## Gallus gallus H2AZ2 Histone H2A.V

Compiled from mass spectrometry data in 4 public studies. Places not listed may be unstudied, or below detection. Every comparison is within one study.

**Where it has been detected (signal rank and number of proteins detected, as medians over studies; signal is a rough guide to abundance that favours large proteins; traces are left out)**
- upper beak epithelium  no. 500 of 1500 (1 study)
- egg tooth  no. 610 of 1400 (1 study)
- embryonic fibroblasts  no. 1100 of 2300 (1 study)

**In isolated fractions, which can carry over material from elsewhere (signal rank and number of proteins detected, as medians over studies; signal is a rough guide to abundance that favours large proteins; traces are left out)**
- DT40 cells, chromatin  no. 8 of 4200 (1 study)

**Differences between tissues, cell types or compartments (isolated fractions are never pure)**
- migrasomes (trypsin) vs cell body, in Gallus gallus embryo cells: 1.7-fold lower (n=2)